Title: Double-strand break repair protein (Mre11) in Cricetulus griseus

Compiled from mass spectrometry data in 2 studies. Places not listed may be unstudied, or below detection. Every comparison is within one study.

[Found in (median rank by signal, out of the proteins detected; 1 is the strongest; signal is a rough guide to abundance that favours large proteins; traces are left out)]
- CHO-K1GS cells; no. 2500 of 4700 (1 study)
- CHO-K1 cells; no. 2800 of 5000 (2 studies, 2600 to 3100)

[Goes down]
- non-antibody-producing CHO-K1GS cells grown in shake-flask culture | stationary phase (168 h) vs exponential growth phase (96 h) | 1.8x (n=4)